Canis lupus SOD2, Superoxide dismutase

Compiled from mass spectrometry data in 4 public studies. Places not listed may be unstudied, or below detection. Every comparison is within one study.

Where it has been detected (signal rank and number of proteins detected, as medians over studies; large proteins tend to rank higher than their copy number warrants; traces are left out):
endothelial colony-forming cells | #250 of 7200 (1 study)
SI-6 cells (Canis lupus familiaris with Influenza A virus) | #590 of 1300 (1 study)
MDCK cells (Canis lupus familiaris with Influenza A virus) | #620 of 1300 (1 study)
cerebrospinal fluid | #590 of 1000 (1 study)

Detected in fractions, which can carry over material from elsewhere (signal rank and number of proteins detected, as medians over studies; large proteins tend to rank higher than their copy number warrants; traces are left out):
cecum, mucus | #380 of 2700 (1 study)
distal colon, mucus | #500 of 3600 (1 study)
proximal colon, mucus | #490 of 3200 (1 study)
ileum, mucus | #600 of 3100 (1 study)
duodenum, mucus | #650 of 3300 (1 study)
jejunum, mucus | #760 of 3500 (1 study)

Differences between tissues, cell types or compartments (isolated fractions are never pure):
SEC fraction 3 vs SEC fraction 5 [pooled cerebrospinal fluid from dogs]: quantified only in SEC fraction 5 (n=3)